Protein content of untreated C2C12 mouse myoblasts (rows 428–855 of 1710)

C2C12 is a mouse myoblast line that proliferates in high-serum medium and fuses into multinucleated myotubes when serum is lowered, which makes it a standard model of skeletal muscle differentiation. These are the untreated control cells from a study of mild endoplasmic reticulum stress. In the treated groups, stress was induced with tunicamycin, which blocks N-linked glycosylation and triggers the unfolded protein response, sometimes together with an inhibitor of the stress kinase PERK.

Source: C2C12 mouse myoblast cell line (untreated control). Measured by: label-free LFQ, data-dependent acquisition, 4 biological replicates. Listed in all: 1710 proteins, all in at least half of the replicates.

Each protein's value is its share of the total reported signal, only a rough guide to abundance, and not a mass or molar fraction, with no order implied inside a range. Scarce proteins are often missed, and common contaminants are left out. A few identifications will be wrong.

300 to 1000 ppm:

| gene | protein id | protein |
| --- | --- | --- |
| Abracl | Q4KML4 | Costars family protein ABRACL |
| Afg2a/Katnal2 | Q3UMC0 | ATPase family gene 2 protein homolog A |
| Aldh3a1 | P47739 | Aldehyde dehydrogenase, dimeric NADP-preferring |
| Bin1 | O08539 | Myc box-dependent-interacting protein 1 |
| Capn2 | O08529 | Calpain-2 catalytic subunit |
| Capza2 | P47754 | F-actin-capping protein subunit alpha-2 |
| Cdk1 | P11440 | Cyclin-dependent kinase 1 |
| Cnbp | P53996 | CCHC-type zinc finger nucleic acid binding protein |
| Cnpy2 | Q9QXT0 | Protein canopy homolog 2 |
| Ctsb | P10605 | Cathepsin B |
| Ctsl | P06797 | Procathepsin L |
| Dld | O08749 | Dihydrolipoyl dehydrogenase, mitochondrial |
| Dync1h1 | Q9JHU4 | Cytoplasmic dynein 1 heavy chain 1 |
| Dynlrb1 | P62627 | Dynein light chain roadblock-type 1 |
| Eif2s3x/Eif2s3y | Q9Z0N1 | Eukaryotic translation initiation factor 2 subunit 3, X-linked |
| Eif3b | Q8JZQ9 | Eukaryotic translation initiation factor 3 subunit B |
| Erp29 | P57759 | Endoplasmic reticulum resident protein 29 |
| Etfa | Q99LC5 | Electron transfer flavoprotein subunit alpha, mitochondrial |
| Fkbp1a | P26883 | Peptidyl-prolyl cis-trans isomerase FKBP1A |
| Fkbp2 | P45878 | Peptidyl-prolyl cis-trans isomerase FKBP2 |
| Ganab | Q8BHN3 | Neutral alpha-glucosidase AB |
| Glod4 | Q9CPV4 | Glyoxalase domain-containing protein 4 |
| Gss | P51855 | Glutathione synthetase |
| H1-4 | P43274 | Histone H1.4 |
| Hars1 | Q61035 | Histidine--tRNA ligase, cytoplasmic |
| Mapk1 | P63085 | Mitogen-activated protein kinase 1 |
| Mat2a | Q3THS6 | S-adenosylmethionine synthase isoform type-2 |
| Myg1 | Q9JK81 | MYG1 exonuclease |
| Nasp | Q99MD9 | Nuclear autoantigenic sperm protein |
| Pdhb | Q9D051 | Pyruvate dehydrogenase E1 component subunit beta, mitochondrial |
| Pdlim1 | O70400 | PDZ and LIM domain protein 1 |
| Pfdn5 | Q9WU28 | Prefoldin subunit 5 |
| Pfkl | P12382 | ATP-dependent 6-phosphofructokinase, liver type |
| Ppp1r7 | Q3UM45 | Protein phosphatase 1 regulatory subunit 7 |
| Psmc1 | P62192 | 26S proteasome regulatory subunit 4 |
| Ptgr1 | Q91YR9 | Prostaglandin reductase 1 |
| Rab1a | P62821 | Ras-related protein Rab-1A |
| Rab7a | P51150 | Ras-related protein Rab-7a |
| Rbbp4 | Q60972 | Histone-binding protein RBBP4 |
| Rbbp7 | Q60973 | Histone-binding protein RBBP7 |
| Rpl36a | P83882 | Large ribosomal subunit protein eL42 |
| Rps12 | P63323 | Small ribosomal subunit protein eS12 |
| Rsu1 | Q01730 | Ras suppressor protein 1 |
| Serpinb1a | Q9D154 | Leukocyte elastase inhibitor A |
| Ube2k | P61087 | Ubiquitin-conjugating enzyme E2 K |
| Ubqln2 | Q9QZM0 | Ubiquilin-2 |
| Vars1 | Q9Z1Q9 | Valine--tRNA ligase |
| Ybx3 | Q9JKB3 | Y-box-binding protein 3 |

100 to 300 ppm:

| symbol | protein id | name |
| --- | --- | --- |
| Aacs | Q9D2R0 | Acetoacetyl-CoA synthetase |
| Abce1 | P61222 | ATP-binding cassette sub-family E member 1 |
| Abcf1 | Q6P542 | ATP-binding cassette sub-family F member 1 |
| Acaa2 | Q8BWT1 | 3-ketoacyl-CoA thiolase, mitochondrial |
| Acadm | P45952 | Medium-chain specific acyl-CoA dehydrogenase, mitochondrial |
| Acads | Q07417 | Short-chain specific acyl-CoA dehydrogenase, mitochondrial |
| Acadvl | P50544 | Very long-chain specific acyl-CoA dehydrogenase, mitochondrial |
| Aco1 | P28271 | Cytoplasmic aconitate hydratase |
| Acot9/Acot10 | Q9R0X4 | Acyl-coenzyme A thioesterase 9, mitochondrial |
| Actl6a | Q9Z2N8 | Actin-like protein 6A |
| Actr1b | Q8R5C5 | Beta-centractin |
| Adrm1 | Q9JKV1 | Proteasomal ubiquitin receptor ADRM1 |
| Aga | Q64191 | N(4)-(beta-N-acetylglucosaminyl)-L-asparaginase |
| Aimp1 | P31230 | Aminoacyl tRNA synthase complex-interacting multifunctional protein 1 |
| Aimp2 | Q8R010 | Aminoacyl tRNA synthase complex-interacting multifunctional protein 2 |
| Ak1 | Q9R0Y5 | Adenylate kinase isoenzyme 1 |
| Akr1b8 | P45377 | Aldose reductase-related protein 2 |
| Aldh18a1 | Q9Z110 | Delta-1-pyrroline-5-carboxylate synthase |
| Aldh1l2 | Q8K009 | Mitochondrial 10-formyltetrahydrofolate dehydrogenase |
| Aldh9a1 | Q9JLJ2 | 4-trimethylaminobutyraldehyde dehydrogenase |
| Alyref | O08583 | THO complex subunit 4 |
| Anxa7 | Q07076 | Annexin A7 |
| Apeh | Q8R146 | Acylamino-acid-releasing enzyme |
| Apex1 | P28352 | DNA repair nuclease/redox regulator APEX1 |
| Arcn1 | Q5XJY5 | Coatomer subunit delta |
| Arhgdib | Q61599 | Rho GDP-dissociation inhibitor 2 |
| Arl3 | Q9WUL7 | ADP-ribosylation factor-like protein 3 |
| Arpc1b | Q9WV32 | Actin-related protein 2/3 complex subunit 1B |
| Arpc2 | Q9CVB6 | Actin-related protein 2/3 complex subunit 2 |
| Arpc4 | P59999 | Actin-related protein 2/3 complex subunit 4 |
| Arpp19 | P56212 | cAMP-regulated phosphoprotein 19 |
| Asl | Q91YI0 | Argininosuccinate lyase |
| Atox1 | O08997 | Copper transport protein ATOX1 |
| Atp5if1 | O35143 | ATPase inhibitor, mitochondrial |
| Atp6v1a | P50516 | V-type proton ATPase catalytic subunit A |
| Atp6v1b2 | P62814 | V-type proton ATPase subunit B, brain isoform |
| Atxn10 | P28658 | Ataxin-10 |
| Bag3 | Q9JLV1 | BAG family molecular chaperone regulator 3 |
| Basp1 | Q91XV3 | Brain acid soluble protein 1 |
| Bcat1 | P24288 | Branched-chain-amino-acid aminotransferase, cytosolic |
| Blmh | Q8R016 | Bleomycin hydrolase |
| Blvrb | Q923D2 | Flavin reductase (NADPH) |
| Btf3l4 | Q9CQH7 | Transcription factor BTF3 homolog 4 |
| Bzw1 | Q9CQC6 | eIF5-mimic protein 2 |
| Ca13 | Q9D6N1 | Carbonic anhydrase 13 |
| Cacybp | Q9CXW3 | Calcyclin-binding protein |
| Cad | B2RQC6 | Multifunctional protein CAD |
| Cand1 | Q6ZQ38 | Cullin-associated NEDD8-dissociated protein 1 |
| Canx | P35564 | Calnexin |
| Caprin1 | Q60865 | Caprin-1 |
| Cars1 | Q9ER72 | Cysteine--tRNA ligase, cytoplasmic |
| Casp3 | P70677 | Caspase-3 |
| Cat | P24270 | Catalase |
| Cavin1 | O54724 | Caveolae-associated protein 1 |
| Cavin2 | Q63918 | Caveolae-associated protein 2 |
| Cbr2 | P08074 | Carbonyl reductase [NADPH] 2 |
| Cbx1 | P83917 | Chromobox protein homolog 1 |
| Cd44 | P15379 | CD44 antigen |
| Cdv3 | Q4VAA2 | Protein CDV3 |
| Cfdp1 | O88271 | Craniofacial development protein 1 |
| Cfl2 | P45591 | Cofilin-2 |
| Chmp5 | Q9D7S9 | Charged multivesicular body protein 5 |
| Chordc1 | Q9D1P4 | Cysteine and histidine-rich domain-containing protein 1 |
| Ciapin1 | Q8WTY4 | Anamorsin |
| Ckb | Q04447 | Creatine kinase B-type |
| Clta | O08585 | Clathrin light chain A |
| Cmpk1 | Q9DBP5 | UMP-CMP kinase |
| Cndp2 | Q9D1A2 | Cytosolic non-specific dipeptidase |
| Cnn2 | Q08093 | Calponin-2 |
| Cnn3 | Q9DAW9 | Calponin-3 |
| Copb1 | Q9JIF7 | Coatomer subunit beta |
| Copb2 | O55029 | Coatomer subunit beta' |
| Cope | O89079 | Coatomer subunit epsilon |
| Cops2 | P61202 | COP9 signalosome complex subunit 2 |
| Cops4 | O88544 | COP9 signalosome complex subunit 4 |
| Cops6 | O88545 | COP9 signalosome complex subunit 6 |
| Cops8 | Q8VBV7 | COP9 signalosome complex subunit 8 |
| Coro1c | Q9WUM4 | Coronin-1C |
| Cotl1 | Q9CQI6 | Coactosin-like protein |
| Cpne1 | Q8C166 | Copine-1 |
| Cpne3 | Q8BT60 | Copine-3 |
| Cpsf6 | Q6NVF9 | Cleavage and polyadenylation specificity factor subunit 6 |
| Crip2 | Q9DCT8 | Cysteine-rich protein 2 |
| Crkl | P47941 | Crk-like protein |
| Csde1 | Q91W50 | Cold shock domain-containing protein E1 |
| Cse1l | Q9ERK4 | Exportin-2 |
| Csnk2a1 | Q60737 | Casein kinase II subunit alpha |
| Csnk2b | P67871 | Casein kinase II subunit beta |
| Csrp1 | P97315 | Cysteine and glycine-rich protein 1 |
| Cth | Q8VCN5 | Cystathionine gamma-lyase |
| Ctps1 | P70698 | CTP synthase 1 |
| Ctsz | Q9WUU7 | Cathepsin Z |
| Cttn | Q60598 | Src substrate cortactin |
| Cyb5b | Q9CQX2 | Cytochrome b5 type B |
| Cyb5r3 | Q9DCN2 | NADH-cytochrome b5 reductase 3 |
| Cycs | P62897 | Cytochrome c, somatic |
| Cyrib | Q921M7 | CYFIP-related Rac1 interactor B |
| Dap | Q91XC8 | Death-associated protein 1 |
| Ddah2 | Q99LD8 | Putative hydrolase DDAH2 |
| Ddt | O35215 | D-dopachrome decarboxylase |
| Ddx1 | Q91VR5 | ATP-dependent RNA helicase DDX1 |
| Ddx39a | Q8VDW0 | ATP-dependent RNA helicase DDX39A |
| Ddx5 | Q61656 | Probable ATP-dependent RNA helicase DDX5 |
| Ddx6 | P54823 | Probable ATP-dependent RNA helicase DDX6 |
| Dhfr | P00375 | Dihydrofolate reductase |
| Dhx15 | O35286 | ATP-dependent RNA helicase DHX15 |
| Dnaja1 | P63037 | DnaJ homolog subfamily A member 1 |
| Dnajc8 | Q6NZB0 | DnaJ homolog subfamily C member 8 |
| Dnpep | Q9Z2W0 | Aspartyl aminopeptidase |
| Dnph1 | Q80VJ3 | 5-hydroxymethyl-dUMP N-hydrolase |
| Dpp3 | Q99KK7 | Dipeptidyl peptidase 3 |
| Dync1i2 | O88487 | Cytoplasmic dynein 1 intermediate chain 2 |
| Dynll1 | P63168 | Dynein light chain 1, cytoplasmic |
| Echs1 | Q8BH95 | Enoyl-CoA hydratase, mitochondrial |
| Eci1 | P42125 | Enoyl-CoA delta isomerase 1, mitochondrial |
| Ehd1 | Q9WVK4 | EH domain-containing protein 1 |
| Eif1a/Eif1ax | Q60872 | Eukaryotic translation initiation factor 1A |
| Eif1b/Eif1 | Q9CXU9 | Eukaryotic translation initiation factor 1b |
| Eif2a | Q8BJW6 | Eukaryotic translation initiation factor 2A |
| Eif2s2 | Q99L45 | Eukaryotic translation initiation factor 2 subunit 2 |
| Eif3c | Q8R1B4 | Eukaryotic translation initiation factor 3 subunit C |
| Eif3d | O70194 | Eukaryotic translation initiation factor 3 subunit D |
| Eif3e | P60229 | Eukaryotic translation initiation factor 3 subunit E |
| Eif3f | Q9DCH4 | Eukaryotic translation initiation factor 3 subunit F |
| Eif3h | Q91WK2 | Eukaryotic translation initiation factor 3 subunit H |
| Eif3j1/Eif3j2 | Q3UGC7 | Eukaryotic translation initiation factor 3 subunit J-A |
| Eif3l | Q8QZY1 | Eukaryotic translation initiation factor 3 subunit L |
| Eif4b | Q8BGD9 | Eukaryotic translation initiation factor 4B |
| Eif4e | P63073 | Eukaryotic translation initiation factor 4E |
| Eif4h | Q9WUK2 | Eukaryotic translation initiation factor 4H |
| Eif5b | Q05D44 | Eukaryotic translation initiation factor 5B |
| Elavl1 | P70372 | ELAV-like protein 1 |
| Eloc | P83940 | Elongin-C |
| Erp44 | Q9D1Q6 | Endoplasmic reticulum resident protein 44 |
| Etf1 | Q8BWY3 | Eukaryotic peptide chain release factor subunit 1 |
| Ethe1 | Q9DCM0 | Persulfide dioxygenase ETHE1, mitochondrial |
| Fah | P35505 | Fumarylacetoacetase |
| Fam114a1 | Q9D281 | Protein Noxp20 |
| Farsa | Q8C0C7 | Phenylalanine--tRNA ligase alpha subunit |
| Fdps | Q920E5 | Farnesyl pyrophosphate synthase |
| Fhl1 | P97447 | Four and a half LIM domains protein 1 |
| Fhl3 | Q9R059 | Four and a half LIM domains protein 3 |
| Fkbp3 | Q62446 | Peptidyl-prolyl cis-trans isomerase FKBP3 |
| Fkbp4 | P30416 | Peptidyl-prolyl cis-trans isomerase FKBP4 |
| Flii | Q9JJ28 | Protein flightless-1 homolog |
| Fmr1 | P35922 | Fragile X messenger ribonucleoprotein 1 |
| Fnta | Q61239 | Protein farnesyltransferase/geranylgeranyltransferase type-1 subunit alpha |
| Ftl1 | P29391 | Ferritin light chain 1 |
| Fubp1 | Q91WJ8 | Far upstream element-binding protein 1 |
| Fus | P56959 | RNA-binding protein FUS |
| Fv4 | P10404 | MLV-related proviral Env polyprotein |
| Fxr1 | Q61584 | RNA-binding protein FXR1 |
| G3bp1 | P97855 | Ras GTPase-activating protein-binding protein 1 |
| Gart | Q64737 | Trifunctional purine biosynthetic protein adenosine-3 |
| Gatm | Q9D964 | Glycine amidinotransferase, mitochondrial |
| Gchfr | P99025 | GTP cyclohydrolase 1 feedback regulatory protein |
| Get3 | O54984 | ATPase GET3 |
| Gfus | P23591 | GDP-L-fucose synthase |
| Glrx3 | Q9CQM9 | Glutaredoxin-3 |
| Gorasp2 | Q99JX3 | Golgi reassembly-stacking protein 2 |
| Gspt1 | Q8R050 | Eukaryotic peptide chain release factor GTP-binding subunit ERF3A |
| Gsto1 | O09131 | Glutathione S-transferase omega-1 |
| H1-5 | P43276 | Histone H1.5 |
| Hdhd2 | Q3UGR5 | Haloacid dehalogenase-like hydrolase domain-containing protein 2 |
| Hdlbp | Q8VDJ3 | Vigilin |
| Hmgb2 | P30681 | High mobility group protein B2 |
| Hmgcs1 | Q8JZK9 | Hydroxymethylglutaryl-CoA synthase, cytoplasmic |
| Hnrnpc | Q9Z204 | Heterogeneous nuclear ribonucleoproteins C1/C2 |
| Hnrnpd | Q60668 | Heterogeneous nuclear ribonucleoprotein D0 |
| Hnrnpl | Q8R081 | Heterogeneous nuclear ribonucleoprotein L |
| Hprt1 | P00493 | Hypoxanthine-guanine phosphoribosyltransferase |
| Hspa1a/Hspa1b | Q61696 | Heat shock 70 kDa protein 1A |
| Hspa4l | P48722 | Heat shock 70 kDa protein 4L |
| Hypk | Q9CR41 | Huntingtin-interacting protein K |
| Iars1 | Q8BU30 | Isoleucine--tRNA ligase, cytoplasmic |
| Ide | Q9JHR7 | Insulin-degrading enzyme |
| Idh1 | O88844 | Isocitrate dehydrogenase [NADP] cytoplasmic |
| Idh3a | Q9D6R2 | Isocitrate dehydrogenase [NAD] subunit alpha, mitochondrial |
| Idh3g | P70404 | Isocitrate dehydrogenase [NAD] subunit gamma 1, mitochondrial |
| Ilf2 | Q9CXY6 | Interleukin enhancer-binding factor 2 |
| Impa1 | O55023 | Inositol monophosphatase 1 |
| Ipo7 | Q9EPL8 | Importin-7 |
| Isyna1 | Q9JHU9 | Inositol-3-phosphate synthase 1 |
| Jpt2 | Q6PGH2 | Jupiter microtubule associated homolog 2 |
| Khsrp | Q3U0V1 | Far upstream element-binding protein 2 |
| Kif5b | Q61768 | Kinesin-1 heavy chain |
| Kpna2 | P52293 | Importin subunit alpha-1 |
| Kpna4 | O35343 | Importin subunit alpha-3 |
| Lactb2 | Q99KR3 | Endoribonuclease LACTB2 |
| Lars1 | Q8BMJ2 | Leucine--tRNA ligase, cytoplasmic |
| Lasp1 | Q61792 | LIM and SH3 domain protein 1 |
| Lmna | P48678 | Prelamin-A/C |
| Lonp1 | Q8CGK3 | Lon protease homolog, mitochondrial |
| Lpp | Q8BFW7 | Lipoma-preferred partner homolog |
| Lsm2 | O35900 | U6 snRNA-associated Sm-like protein LSm2 |
| Lsm8 | Q6ZWM4 | U6 snRNA-associated Sm-like protein LSm8 |
| Lta4h | P24527 | Leukotriene A-4 hydrolase |
| Lzic | Q8K3C3 | Protein LZIC |
| Magohb/Magoh | Q9CQL1 | Protein mago nashi homolog 2 |
| Manf | Q9CXI5 | Mesencephalic astrocyte-derived neurotrophic factor |
| Map1b | P14873 | Microtubule-associated protein 1B |
| Mapk3 | Q63844 | Mitogen-activated protein kinase 3 |
| Mapre1 | Q61166 | Microtubule-associated protein RP/EB family member 1 |
| Mars1 | Q68FL6 | Methionine--tRNA ligase, cytoplasmic |
| Mcm2 | P97310 | DNA replication licensing factor MCM2 |
| Mcm4 | P49717 | DNA replication licensing factor MCM4 |
| Mcm6 | P97311 | DNA replication licensing factor MCM6 |
| Mcm7 | Q61881 | DNA replication licensing factor MCM7 |
| Memo1 | Q91VH6 | Protein MEMO1 |
| Metap2 | O08663 | Methionine aminopeptidase 2 |
| Mpst | Q99J99 | 3-mercaptopyruvate sulfurtransferase |
| Mthfd1 | Q922D8 | C-1-tetrahydrofolate synthase, cytoplasmic |
| Mthfd1l | Q3V3R1 | Monofunctional C1-tetrahydrofolate synthase, mitochondrial |
| Mvp | Q9EQK5 | Major vault protein |
| Nampt | Q99KQ4 | Nicotinamide phosphoribosyltransferase |
| Nans | Q99J77 | N-acetylneuraminate-9-phosphate synthase |
| Ndrg1 | Q62433 | Protein NDRG1 |
| Nedd4l | Q8CFI0 | E3 ubiquitin-protein ligase NEDD4-like |
| Nfu1 | Q9QZ23 | NFU1 iron-sulfur cluster scaffold homolog, mitochondrial |
| Niban2 | Q8R1F1 | Protein Niban 2 |
| Nln | Q91YP2 | Neurolysin, mitochondrial |
| Nmt1 | O70310 | Glycylpeptide N-tetradecanoyltransferase 1 |
| Npepps | Q11011 | Puromycin-sensitive aminopeptidase |
| Nqo2 | Q9JI75 | Ribosyldihydronicotinamide dehydrogenase [quinone] |
| Nrdc | Q8BHG1 | Nardilysin |
| Nsun2 | Q1HFZ0 | RNA cytosine C(5)-methyltransferase NSUN2 |
| Nucb1 | Q02819 | Nucleobindin-1 |
| Nudcd1 | Q6PIP5 | NudC domain-containing protein 1 |
| Nudcd2 | Q9CQ48 | NudC domain-containing protein 2 |
| Nudt21 | Q9CQF3 | Cleavage and polyadenylation specificity factor subunit 5 |
| Nxn | P97346 | Nucleoredoxin |
| Ogdh | Q60597 | 2-oxoglutarate dehydrogenase complex component E1 |
| Ostf1 | Q62422 | Osteoclast-stimulating factor 1 |
| Otub1 | Q7TQI3 | Ubiquitin thioesterase OTUB1 |
| P4ha1 | Q60715 | Prolyl 4-hydroxylase subunit alpha-1 |
| Pabpn1 | Q8CCS6 | Polyadenylate-binding protein 2 |
| Pafah1b3 | Q61205 | Platelet-activating factor acetylhydrolase IB subunit alpha1 |
| Paip2 | Q9D6V8 | Polyadenylate-binding protein-interacting protein 2 |
| Pak1 | O88643 | Serine/threonine-protein kinase PAK 1 |
| Palld | Q9ET54 | Palladin |
| Papss1 | Q60967 | Bifunctional 3'-phosphoadenosine 5'-phosphosulfate synthase 1 |
| Park7 | Q99LX0 | Parkinson disease protein 7 homolog |
| Pcbp2 | Q61990 | Poly(rC)-binding protein 2 |
| Pcmt1 | P23506 | Protein-L-isoaspartate(D-aspartate) O-methyltransferase |
| Pdap1 | Q3UHX2 | 28 kDa heat- and acid-stable phosphoprotein |
| Pdcd5 | P56812 | Programmed cell death protein 5 |
| Pdcd6ip | Q9WU78 | Programmed cell death 6-interacting protein |
| Pdha1 | P35486 | Pyruvate dehydrogenase E1 component subunit alpha, somatic form, mitochondrial |
| Pdlim5 | Q8CI51 | PDZ and LIM domain protein 5 |
| Pea15 | Q62048 | Astrocytic phosphoprotein PEA-15 |
| Pfas | Q5SUR0 | Phosphoribosylformylglycinamidine synthase |
| Pfdn2 | O70591 | Prefoldin subunit 2 |
| Pgls | Q9CQ60 | 6-phosphogluconolactonase |
| Pgm1 | Q9D0F9 | Phosphoglucomutase-1 |
| Pgm2 | Q7TSV4 | Phosphopentomutase |
| Pitpna | P53810 | Phosphatidylinositol transfer protein alpha isoform |
| Plin3 | Q9DBG5 | Perilipin-3 |
| Ppid | Q9CR16 | Peptidyl-prolyl cis-trans isomerase D |
| Ppm1g | Q61074 | Protein phosphatase 1G |
| Ppp1cc | P63087 | Serine/threonine-protein phosphatase PP1-gamma catalytic subunit |
| Ppp1r14b | Q62084 | Protein phosphatase 1 regulatory subunit 14B |
| Ppp1r2 | Q9DCL8 | Protein phosphatase inhibitor 2 |
| Ppp2r2a/Ppp2r2d | Q6P1F6 | Serine/threonine-protein phosphatase 2A 55 kDa regulatory subunit B alpha isoform |
| Ppp6r3 | Q922D4 | Serine/threonine-protein phosphatase 6 regulatory subunit 3 |
| Prdx3 | P20108 | Thioredoxin-dependent peroxide reductase, mitochondrial |
| Prkar1a | Q9DBC7 | cAMP-dependent protein kinase type I-alpha regulatory subunit |
| Prkar2b | P31324 | cAMP-dependent protein kinase type II-beta regulatory subunit |
| Prkcsh | O08795 | Glucosidase 2 subunit beta |
| Prmt5 | Q8CIG8 | Protein arginine N-methyltransferase 5 |
| Prpf19 | Q99KP6 | Pre-mRNA-processing factor 19 |
| Prrc1 | Q3UPH1 | Protein PRRC1 |
| Psma3 | O70435 | Proteasome subunit alpha type-3 |
| Psmd12 | Q9D8W5 | 26S proteasome non-ATPase regulatory subunit 12 |
| Psmd4 | O35226 | 26S proteasome non-ATPase regulatory subunit 4 |
| Psmd5 | Q8BJY1 | 26S proteasome non-ATPase regulatory subunit 5 |
| Psmd6 | Q99JI4 | 26S proteasome non-ATPase regulatory subunit 6 |
| Psmd8 | Q9CX56 | 26S proteasome non-ATPase regulatory subunit 8 |
| Psme1 | P97371 | Proteasome activator complex subunit 1 |
| Psph | Q99LS3 | Phosphoserine phosphatase |
| Ptpa | P58389 | Serine/threonine-protein phosphatase 2A activator |
| Puf60 | Q3UEB3 | Poly(U)-binding-splicing factor PUF60 |
| Pus7 | Q91VU7 | Pseudouridylate synthase 7 homolog |
| Pym1 | Q8CHP5 | Partner of Y14 and mago |
| Qars1 | Q8BML9 | Glutamine--tRNA ligase |
| Rab11b/Rab11a | P46638 | Ras-related protein Rab-11B |
| Rab6a | P35279 | Ras-related protein Rab-6A |
| Rbm8a | Q9CWZ3 | RNA-binding protein 8A |
| Rcc2 | Q8BK67 | Protein RCC2 |
| Rcn1 | Q05186 | Reticulocalbin-1 |
| Rcn2 | Q8BP92 | Reticulocalbin-2 |
| Rdx | P26043 | Radixin |
| Rexo2 | Q9D8S4 | Oligoribonuclease, mitochondrial |
| Rhoc | Q62159 | Rho-related GTP-binding protein RhoC |
| Rpl32 | P62911 | Large ribosomal subunit protein eL32 |
| Rpl37a | P61514 | Large ribosomal subunit protein eL43 |
| Rpl38 | Q9JJI8 | Large ribosomal subunit protein eL38 |
| Rps21 | Q9CQR2 | Small ribosomal subunit protein eS21 |
| Rras2 | P62071 | Ras-related protein R-Ras2 |
| Rtcb | Q99LF4 | RNA-splicing ligase RtcB homolog |
| Ruvbl1 | P60122 | RuvB-like 1 |
| Ruvbl2 | Q9WTM5 | RuvB-like 2 |
| Rwdd1 | Q9CQK7 | RWD domain-containing protein 1 |
| S100a13 | P97352 | Protein S100-A13 |
| Samhd1 | Q60710 | Deoxynucleoside triphosphate triphosphohydrolase SAMHD1 |
| Scrn1 | Q9CZC8 | Secernin-1 |
| Sdha | Q8K2B3 | Succinate dehydrogenase [ubiquinone] flavoprotein subunit, mitochondrial |
| Sec13 | Q9D1M0 | Protein SEC13 homolog |
| Sec23a | Q01405 | Protein transport protein Sec23A |
| Septin11 | Q8C1B7 | Septin-11 |
| Septin8 | Q8CHH9 | Septin-8 |
| Septin9 | Q80UG5 | Septin-9 |
| Sf3a3 | Q9D554 | Splicing factor 3A subunit 3 |
| Sf3b3 | Q921M3 | Splicing factor 3B subunit 3 |
| Sf3b4 | Q8QZY9 | Splicing factor 3B subunit 4 |
| Sgta | Q8BJU0 | Small glutamine-rich tetratricopeptide repeat-containing protein alpha |
| Slk | O54988 | STE20-like serine/threonine-protein kinase |
| Smap | Q9R0P4 | Small acidic protein |
| Smc2 | Q8CG48 | Structural maintenance of chromosomes protein 2 |
| Snrpa1 | P57784 | U2 small nuclear ribonucleoprotein A' |
| Snrpd2 | P62317 | Small nuclear ribonucleoprotein Sm D2 |
| Snx1 | Q9WV80 | Sorting nexin-1 |
| Sod2 | P09671 | Superoxide dismutase [Mn], mitochondrial |
| Sparc | P07214 | SPARC |
| Spr | Q64105 | Sepiapterin reductase |
| Sptbn1 | Q62261 | Spectrin beta chain, non-erythrocytic 1 |
| Sqstm1 | Q64337 | Sequestosome-1 |
| Srsf1 | Q6PDM2 | Serine/arginine-rich splicing factor 1 |
| Srsf3 | P84104 | Serine/arginine-rich splicing factor 3 |
| Srsf5 | O35326 | Serine/arginine-rich splicing factor 5 |
| Srsf6 | Q3TWW8 | Serine/arginine-rich splicing factor 6 |
| Ssrp1 | Q08943 | FACT complex subunit SSRP1 |
| Stub1 | Q9WUD1 | E3 ubiquitin-protein ligase CHIP |
| Sugt1 | Q9CX34 | Protein SGT1 homolog |
| Suox | Q8R086 | Sulfite oxidase, mitochondrial |
| Tagln | P37804 | Transgelin |
| Tardbp | Q921F2 | TAR DNA-binding protein 43 |
| Tax1bp3 | Q9DBG9 | Tax1-binding protein 3 |
| Tbcb | Q9D1E6 | Tubulin-folding cofactor B |
| Tcea1 | P10711 | Transcription elongation factor A protein 1 |
| Thop1 | Q8C1A5 | Thimet oligopeptidase |
| Tmed10 | Q9D1D4 | Transmembrane emp24 domain-containing protein 10 |
| Tmod3 | Q9JHJ0 | Tropomodulin-3 |
| Tnpo1 | Q8BFY9 | Transportin-1 |
| Tpd52l2 | Q9CYZ2 | Tumor protein D54 |
| Tpp2 | Q64514 | Tripeptidyl-peptidase 2 |
| Tra2b | P62996 | Transformer-2 protein homolog beta |
| Trap1 | Q9CQN1 | Heat shock protein 75 kDa, mitochondrial |
| Trim28 | Q62318 | Transcription intermediary factor 1-beta |
| Trnt1 | Q8K1J6 | CCA tRNA nucleotidyltransferase 1, mitochondrial |
| Tsc22d1/Tsc22d3/Tsc22d4 | P62500 | TSC22 domain family protein 1 |
| Tsnax | Q9QZE7 | Translin-associated protein X |
| Ttll12 | Q3UDE2 | Tubulin--tyrosine ligase-like protein 12 |
| Twf2 | Q9Z0P5 | Twinfilin-2 |
| Txndc12 | Q9CQU0 | Thioredoxin domain-containing protein 12 |
| Txndc17 | Q9CQM5 | Thioredoxin domain-containing protein 17 |
| Tyms | P07607 | Thymidylate synthase |
| U2af1 | Q9D883 | Splicing factor U2AF 35 kDa subunit |
| Uap1l1 | Q3TW96 | UDP-N-acetylhexosamine pyrophosphorylase-like protein 1 |
| Uba2 | Q9Z1F9 | SUMO-activating enzyme subunit 2 |
| Uba6 | Q8C7R4 | Ubiquitin-like modifier-activating enzyme 6 |
| Ubap2l | Q80X50 | Ubiquitin-associated protein 2-like |
| Ube2d3/Ube2d2 | P61079 | Ubiquitin-conjugating enzyme E2 D3 |
| Ube2i | P63280 | SUMO-conjugating enzyme UBC9 |
| Ubqln1 | Q8R317 | Ubiquilin-1 |
| Uchl3/Uchl4 | Q9JKB1 | Ubiquitin carboxyl-terminal hydrolase isozyme L3 |
| Uchl5 | Q9WUP7 | Ubiquitin carboxyl-terminal hydrolase isozyme L5 |
| Uggt1 | Q6P5E4 | UDP-glucose:glycoprotein glucosyltransferase 1 |
| Umps | P13439 | Uridine 5'-monophosphate synthase |
| Upf1 | Q9EPU0 | Regulator of nonsense transcripts 1 |
| Usp14 | Q9JMA1 | Ubiquitin carboxyl-terminal hydrolase 14 |
| Vbp1 | P61759 | Prefoldin subunit 3 |
| Vps29 | Q9QZ88 | Vacuolar protein sorting-associated protein 29 |
| Vps35 | Q9EQH3 | Vacuolar protein sorting-associated protein 35 |
| Wdr77 | Q99J09 | Methylosome protein WDR77 |
| Xpnpep1 | Q6P1B1 | Xaa-Pro aminopeptidase 1 |
| Xpo1 | Q6P5F9 | Exportin-1 |
| Zng1 | Q8VEH6 | Zinc-regulated GTPase metalloprotein activator 1 |

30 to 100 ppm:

| gene | accession | protein name |
| --- | --- | --- |
| Mcfd2 | Q8K5B2 | Multiple coagulation factor deficiency protein 2 homolog |
| Nqo1 | Q64669 | NAD(P)H dehydrogenase [quinone] 1 |
| Sh3kbp1 | Q8R550 | SH3 domain-containing kinase-binding protein 1 |